# VCAN – Versican core protein, Macaca mulatta

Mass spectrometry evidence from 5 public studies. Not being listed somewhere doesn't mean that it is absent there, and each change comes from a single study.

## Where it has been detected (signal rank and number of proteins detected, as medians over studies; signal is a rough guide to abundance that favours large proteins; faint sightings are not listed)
• aortic arch | no. 22 of 4800 (1 study)
• carotid artery | no. 35 of 4500 (1 study)
• hippocampus | no. 150 of 5800 (1 study)
• femoral artery | no. 120 of 3500 (1 study)
• femoral vein | no. 130 of 3300 (1 study)
• hypothalamus | no. 240 of 6100 (1 study)
• supramarginal gyrus | no. 430 of 6200 (1 study)
• skin of back | no. 440 of 5300 (1 study)
• frontal pole | no. 470 of 6000 (1 study)
• superior temporal gyrus | no. 540 of 6000 (1 study)
• uterus | no. 780 of 4800 (1 study)
• cerebrospinal fluid | no. 310 of 750 (1 study)
• facial skin | no. 710 of 3400 (1 study)
• dorsolateral prefrontal cortex | no. 460 of 1100 (1 study)
• ovary | no. 920 of 4400 (1 study)
• stomach | no. 1700 of 6600 (1 study)
• fallopian tube | no. 1700 of 6400 (1 study)
• lung | no. 1900 of 6200 (1 study)
• ileocecum | no. 1900 of 5300 (1 study)
• cecum | no. 2200 of 6500 (1 study)
• heart | no. 1800 of 3300 (1 study)
• thyroid gland | no. 2300 of 5000 (1 study)
• duodenum | no. 2800 of 5900 (1 study)
• adrenal gland | no. 3100 of 7100 (1 study)
• kidney | no. 3600 of 5900 (1 study)
• spleen | no. 4400 of 6400 (1 study)

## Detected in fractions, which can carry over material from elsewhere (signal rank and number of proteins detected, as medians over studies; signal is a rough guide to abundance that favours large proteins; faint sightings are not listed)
• prefrontal cortex, heat-stable fraction | no. 160 of 1200 (1 study)
• amniotic fluid, depleted of abundant proteins | no. 290 of 1300 (1 study)

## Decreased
• gestation day 110 vs day 85, in albumin-depleted amniotic fluid from pregnant rhesus macaques: 2× (n=7)
• gestation day 135 vs day 85, in albumin-depleted amniotic fluid from pregnant rhesus macaques: 2× (n=7)